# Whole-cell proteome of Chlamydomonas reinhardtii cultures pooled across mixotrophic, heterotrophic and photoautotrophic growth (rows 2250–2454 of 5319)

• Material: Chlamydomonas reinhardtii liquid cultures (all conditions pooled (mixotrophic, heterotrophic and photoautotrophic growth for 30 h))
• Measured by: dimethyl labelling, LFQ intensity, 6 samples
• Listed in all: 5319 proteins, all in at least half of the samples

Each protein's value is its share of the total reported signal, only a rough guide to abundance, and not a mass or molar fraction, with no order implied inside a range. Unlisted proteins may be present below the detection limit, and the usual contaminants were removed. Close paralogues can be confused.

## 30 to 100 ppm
• Uncharacterized protein (CHLRE_02g119000v5)

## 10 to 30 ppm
• NEDD8-activating enzyme E1 regulatory subunit (CHLRE_01g002350v5)
• Uncharacterized protein (CHLRE_01g004000v5)
• Protein kinase domain-containing protein (CHLRE_01g008550v5)
• Uncharacterized protein (CHLRE_01g019600v5)
• Uncharacterized protein (CHLRE_01g025500v5)
• tRNA/rRNA methyltransferase SpoU type domain-containing protein (CHLRE_01g027350v5)
• Uncharacterized protein (CHLRE_01g028101v5)
• COP9 signalosome complex subunit 2 (CHLRE_01g030800v5)
• RNA-binding protein NOB1 (CHLRE_01g031750v5)
• Uncharacterized protein (CHLRE_01g032750v5)
• NADPH--hemoprotein reductase (CHLRE_01g039350v5)
• Plastid lipid-associated protein/fibrillin conserved domain-containing protein (CHLRE_01g039550v5)
• rRNA adenine N(6)-methyltransferase (CHLRE_01g042900v5)
• RING-type domain-containing protein (CHLRE_01g044850v5)
• tRNA-binding domain-containing protein (CHLRE_01g046652v5)
• R3H domain-containing protein (CHLRE_01g068742v5)
• Uroporphyrinogen decarboxylase (CHLRE_02g073700v5)
• Uncharacterized protein (CHLRE_02g075400v5)
• GRIP domain-containing protein (CHLRE_02g076100v5)
• Uncharacterized protein (CHLRE_02g079400v5)
• Fanciful K+ uptake-b family transporter (CHLRE_02g080250v5)
• Ribosomal RNA-processing protein 14/surfeit locus protein 6 C-terminal domain-containing protein (CHLRE_02g082300v5)
• Importin N-terminal domain-containing protein (CHLRE_02g084650v5)
• U1-type domain-containing protein (CHLRE_02g088700v5)
• Pantoate--beta-alanine ligase (CHLRE_02g090150v5)
• Nuclear thiol peroxidase (CHLRE_02g095069v5)
• FAD-binding domain-containing protein (CHLRE_02g095650v5)
• RRP15-like protein (CHLRE_02g095850v5)
• Saposin B-type domain-containing protein (CHLRE_02g105200v5)
• RAP domain-containing protein (CHLRE_02g109050v5)
• Peptidase C1A papain C-terminal domain-containing protein (CHLRE_02g119900v5)
• Nicotinate-nucleotide pyrophosphorylase [carboxylating] (CHLRE_02g141200v5)
• Glutathione S-transferase (CHLRE_02g142200v5)
• Uncharacterized protein (CHLRE_02g143635v5)
• Uncharacterized protein (CHLRE_03g144647v5)
• Vta1/callose synthase N-terminal domain-containing protein (CHLRE_03g145227v5)
• sphinganine-1-phosphate aldolase (CHLRE_03g155051v5)
• Elongation factor Tu, chloroplastic (CHLRE_03g159650v5)
• procollagen-proline 4-dioxygenase (CHLRE_03g160200v5)
• Uncharacterized protein (CHLRE_03g163700v5)
• Sm domain-containing protein (CHLRE_03g164101v5)
• Uncharacterized protein (CHLRE_03g167250v5)
• Uncharacterized protein (CHLRE_03g170900v5)
• Metaxin (CHLRE_03g177900v5)
• EF-hand domain-containing protein (CHLRE_03g178350v5)
• DNA replication licensing factor MCM6 (CHLRE_03g178650v5)
• NAD(P)-binding domain-containing protein (CHLRE_03g181250v5)
• DUF1995 domain-containing protein (CHLRE_03g184550v5)
• Uncharacterized protein (CHLRE_03g190150v5)
• Uncharacterized protein (CHLRE_03g195200v5)
• Glutathione peroxidase (CHLRE_03g197750v5)
• EF-hand domain-containing protein (CHLRE_03g200050v5)
• Intraflagellar transport protein 80 (CHLRE_03g204150v5)
• 4Fe-4S ferredoxin-type domain-containing protein (CHLRE_03g204450v5)
• Uncharacterized protein (CHLRE_03g206450v5)
• Peptidase M50 domain-containing protein (CHLRE_03g206929v5)
• Uncharacterized protein (CHLRE_03g213425v5)
• Uncharacterized protein (CHLRE_04g213100v5)
• Uncharacterized protein (CHLRE_04g217914v5)
• Translation initiation factor IF-1, chloroplastic (CHLRE_04g218700v5)
• glycerol kinase (CHLRE_04g224150v5)
• RNA helicase (CHLRE_05g238900v5)
• Sm protein F (CHLRE_05g241300v5)
• PDZ domain-containing protein (CHLRE_05g241655v5)
• Maf-like protein (CHLRE_05g243451v5)
• Uncharacterized protein (CHLRE_05g244050v5)
• Actin-related protein (CHLRE_06g249300v5)
• Uncharacterized protein (CHLRE_06g252850v5)
• Uncharacterized protein (CHLRE_06g260450v5)
• Uncharacterized protein (CHLRE_06g260850v5)
• Uncharacterized protein (CHLRE_06g269400v5)
• Uncharacterized protein (CHLRE_06g273450v5)
• Haloacid dehalogenase (CHLRE_06g278117v5)
• Non-canonical E2 ubiquitin-conjugating enzyme C-terminal domain-containing protein (CHLRE_06g278154v5)
• ADP-ribosylhydrolase ARH3 (CHLRE_06g278157v5)
• non-specific serine/threonine protein kinase (CHLRE_06g278254v5)
• EF-hand domain-containing protein (CHLRE_06g283634v5)
• MYND-type domain-containing protein (CHLRE_06g298600v5)
• C-CAP/cofactor C-like domain-containing protein (CHLRE_06g304100v5)
• Uncharacterized protein (CHLRE_06g305000v5)
• Aminotransferase class I/classII large domain-containing protein (CHLRE_06g306400v5)
• Uncharacterized protein (CHLRE_06g307250v5)
• Uncharacterized protein (CHLRE_06g308750v5)
• Protein kinase domain-containing protein (CHLRE_06g310100v5)
• FAD dependent oxidoreductase domain-containing protein (CHLRE_06g310950v5)
• Uncharacterized protein (CHLRE_07g312300v5)
• Uncharacterized protein (CHLRE_07g313450v5)
• Ketoreductase domain-containing protein (CHLRE_07g315750v5)
• Uncharacterized protein (CHLRE_07g319950v5)
• U3 small nucleolar RNA-associated protein 22 (CHLRE_07g332800v5)
• Uncharacterized protein (CHLRE_07g335700v5)
• Uncharacterized protein (CHLRE_07g340850v5)
• D-3-phosphoglycerate dehydrogenase (CHLRE_07g344600v5)
• glucose-6-phosphate 1-epimerase (CHLRE_07g347100v5)
• NAD(P)-binding domain-containing protein (CHLRE_07g349700v5)
• Inositol polyphosphate-related phosphatase domain-containing protein (CHLRE_07g352400v5)
• Peptidase C1A papain C-terminal domain-containing protein (CHLRE_08g358522v5)
• Uncharacterized protein (CHLRE_08g367300v5)
• Uncharacterized protein (CHLRE_08g370601v5)
• Zinc finger ZPR1-type domain-containing protein (CHLRE_08g372850v5)
• Guanylate kinase 1 (CHLRE_08g377350v5)
• Uncharacterized protein (CHLRE_08g378500v5)
• Uncharacterized protein (CHLRE_08g378750v5)
• Nudix hydrolase domain-containing protein (CHLRE_08g381800v5)
• Branchpoint-bridging protein (CHLRE_09g386731v5)
• VDE lipocalin domain-containing protein (CHLRE_09g388060v5)
• Uncharacterized protein (CHLRE_09g388400v5)
• SET domain-containing protein (CHLRE_09g393728v5)
• GTP cyclohydrolase II (CHLRE_09g393900v5)
• ER membrane protein complex subunit 3 (CHLRE_09g400400v5)
• 1-phosphatidylinositol-4-phosphate 5-kinase (CHLRE_09g400478v5)
• DNA/RNA-binding protein Alba-like domain-containing protein (CHLRE_09g401600v5)
• Fe2OG dioxygenase domain-containing protein (CHLRE_09g408464v5)
• THIF-type NAD/FAD binding fold domain-containing protein (CHLRE_09g408550v5)
• Sodium/potassium exporting P-type ATPase 1 (CHLRE_09g410050v5)
• Uncharacterized protein (CHLRE_09g416000v5)
• DEAD-box ATP-dependent RNA helicase 28 (CHLRE_10g420900v5)
• Aromatic amino acid beta-eliminating lyase/threonine aldolase domain-containing protein (CHLRE_10g423550v5)
• RAP domain-containing protein (CHLRE_10g426200v5)
• ACT domain-containing protein (CHLRE_10g430450v5)
• PF6 protein (CHLRE_10g434400v5)
• alpha-mannosidase (CHLRE_10g437950v5)
• RRM domain-containing protein (CHLRE_10g439700v5)
• Uncharacterized protein (CHLRE_10g440550v5)
• PsbP C-terminal domain-containing protein (CHLRE_10g446350v5)
• Uncharacterized protein (CHLRE_10g447300v5)
• Protein transport protein SEC23 (CHLRE_10g447350v5)
• Pre-mRNA cleavage factor Im 25 kDa subunit (CHLRE_10g462700v5)
• Uncharacterized protein (CHLRE_10g466500v5)
• Histone deacetylase domain-containing protein (CHLRE_11g467751v5)
• P-type Cu(+) transporter (CHLRE_11g467795v5)
• Endonuclease/exonuclease/phosphatase domain-containing protein (CHLRE_11g475900v5)
• Uncharacterized protein (CHLRE_12g483850v5)
• hydroxymethylglutaryl-CoA lyase (CHLRE_12g485550v5)
• Vitamin K epoxide reductase domain-containing protein (CHLRE_12g493150v5)
• 1-(5-phosphoribosyl)-5-[(5-phosphoribosylamino)methylideneamino] imidazole-4-carboxamide isomerase HISN3, chloroplastic (CHLRE_12g495300v5)
• TRAM domain-containing protein (CHLRE_12g501100v5)
• Nitrogen assimilation regulatory protein (CHLRE_12g512400v5)
• Protein SGT1 homolog (CHLRE_12g513600v5)
• Nucleoporin Nup133/Nup155-like N-terminal domain-containing protein (CHLRE_12g521750v5)
• MIF4G domain-containing protein (CHLRE_12g524100v5)
• Uncharacterized protein (CHLRE_12g524300v5)
• AAA+ ATPase domain-containing protein (CHLRE_12g527300v5)
• 3-hydroxybutyryl-CoA dehydrogenase (CHLRE_12g534350v5)
• DNA-directed RNA polymerase subunit beta (CHLRE_12g542800v5)
• Nucleoporin Nup54 alpha-helical domain-containing protein (CHLRE_12g542950v5)
• Fumarylacetoacetase-like C-terminal domain-containing protein (CHLRE_12g549450v5)
• Uncharacterized protein (CHLRE_12g554103v5)
• Ubiquitin-like domain-containing protein (CHLRE_13g563600v5)
• Mitochondrial NADH:ubiquinone oxidoreductase 10 kDa subunit (CHLRE_13g571150v5)
• Uncharacterized protein (CHLRE_13g576760v5)
• Cilia- and flagella-associated protein 58 central coiled coil domain-containing protein (CHLRE_13g584400v5)
• Uncharacterized protein (CHLRE_13g605900v5)
• Transmembrane 9 superfamily member (CHLRE_14g611850v5)
• 3,4-dihydroxy-2-butanone-4-phosphate synthase (CHLRE_14g620350v5)
• Uncharacterized protein (CHLRE_14g626750v5)
• Nucleotide-diphospho-sugar transferase domain-containing protein (CHLRE_14g629000v5)
• Pyrroline-5-carboxylate reductase catalytic N-terminal domain-containing protein (CHLRE_14g631600v5)
• Histone H4 (CHLRE_16g648550v5)
• Uncharacterized protein (CHLRE_16g651500v5)
• Nucleoside diphosphate kinase 6 (CHLRE_16g654300v5)
• Dihydrodipicolinate reductase N-terminal domain-containing protein (CHLRE_16g656300v5)
• J domain-containing protein (CHLRE_16g657850v5)
• Sm domain-containing protein (CHLRE_16g662300v5)
• Uncharacterized protein (CHLRE_16g666550v5)
• Peptidase C19 ubiquitin carboxyl-terminal hydrolase domain-containing protein (CHLRE_16g670850v5)
• Prefoldin subunit 4 (CHLRE_16g671750v5)
• NAD(P)-binding domain-containing protein (CHLRE_16g672050v5)
• Lipid desaturase domain-containing protein (CHLRE_16g673001v5)
• Phytanoyl-CoA dioxygenase (CHLRE_16g673281v5)
• peptidylprolyl isomerase (CHLRE_16g673953v5)
• Small ubiquitin-related modifier (CHLRE_16g675749v5)
• Acyl-CoA dehydrogenase (CHLRE_16g675850v5)
• Uncharacterized protein (CHLRE_16g680600v5)
• ATP-dependent Clp protease proteolytic subunit (CHLRE_16g682900v5)
• YchJ-like middle NTF2-like domain-containing protein (CHLRE_16g683081v5)
• Uncharacterized protein (CHLRE_16g683750v5)
• SRP54-type proteins GTP-binding domain-containing protein (CHLRE_16g683950v5)
• Uncharacterized protein (CHLRE_16g684350v5)
• NADP-dependent oxidoreductase domain-containing protein (CHLRE_16g684750v5)
• Uncharacterized protein (CHLRE_16g685050v5)
• D-isomer specific 2-hydroxyacid dehydrogenase NAD-binding domain-containing protein (CHLRE_16g689700v5)
• GPR1/FUN34/yaaH family protein (CHLRE_17g702900v5)
• Uncharacterized protein (CHLRE_17g703750v5)
• Translocase of chloroplast 159/132 membrane anchor domain-containing protein (CHLRE_17g707500v5)
• 3-oxo-5-alpha-steroid 4-dehydrogenase C-terminal domain-containing protein (CHLRE_17g720950v5)
• Dynamin-related GTPase (CHLRE_17g724150v5)
• MDR-like ABC transporter (CHLRE_17g725200v5)
• Chloride channel protein (CHLRE_17g729450v5)
• Protein OSCP1 (CHLRE_17g732100v5)
• Squalene monooxygenase (CHLRE_17g734644v5)
• PUM-HD domain-containing protein (CHLRE_17g746647v5)
• Uncharacterized protein (CHLRE_19g750147v5)
• Cre02.g092600.t1.2
• Cre02.g095092.t1.1
• Cre02.g110950.t1.1
• Cre05.g248500.t1.2
• Cre06.g251300.t1.2
• Cre08.g358538.t1.1
• Cre12.g539000.t1.2
• Dynein regulatory complex subunit 3 (DRC3)
• Vegetative cell wall protein gp1 (GP1)
• Protein PsbN (psbN)
• Dynein 16 kDa light chain, flagellar outer arm (Q39592)